Title: Targeted metabolites in culture medium of Cobetia sp. OBi1 incubated with glucose

Glucose-grown Cobetia sp. OBi1 cells were resuspended for one hour in seawater medium with glucose and ammonium. The cells were then removed by centrifugation, and the filtered medium was concentrated by cation-exchange solid-phase extraction before HILIC mass spectrometry of a small targeted panel.

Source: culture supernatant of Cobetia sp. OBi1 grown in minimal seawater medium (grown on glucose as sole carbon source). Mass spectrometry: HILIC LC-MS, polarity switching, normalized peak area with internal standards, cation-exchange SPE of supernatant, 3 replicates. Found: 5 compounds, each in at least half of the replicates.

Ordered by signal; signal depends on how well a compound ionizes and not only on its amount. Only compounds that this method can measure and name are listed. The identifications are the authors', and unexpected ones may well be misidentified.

5-Hydroxyectoine
Glutamic acid
Homarine
Glutamine
N-Methylglutamic acid

Homarine is detected even though none was added to this medium; it may have been carried over from the seawater base or released by the cells.